## Importin 9 (IPO9) in Gallus gallus

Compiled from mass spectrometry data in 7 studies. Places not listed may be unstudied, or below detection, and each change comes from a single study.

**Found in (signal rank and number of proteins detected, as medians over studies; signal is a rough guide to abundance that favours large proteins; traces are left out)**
- DT40 cells; rank 630 of 5100 (2 studies, 360 to 890)
- midbrain; rank 910 of 5800 (1 study)
- chondrogenic micromass culture; rank 940 of 5900 (1 study)
- brain; rank 1800 of 6300 (1 study)
- embryonic fibroblasts; rank 1400 of 2300 (1 study)
- bursa of Fabricius (Gallus gallus with Reticuloendotheliosis virus); rank 2800 of 5600 (1 study)

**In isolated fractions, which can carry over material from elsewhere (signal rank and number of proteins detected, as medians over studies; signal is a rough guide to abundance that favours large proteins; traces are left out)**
- DT40 cells, chromatin; rank 1200 of 5700 (1 study)

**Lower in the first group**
- chondrogenic micromass cultures from chicken embryonic limb bud chondroprogenitor cells | day 15 vs day 1 of chondrogenic culture | 1.6-fold (n=3)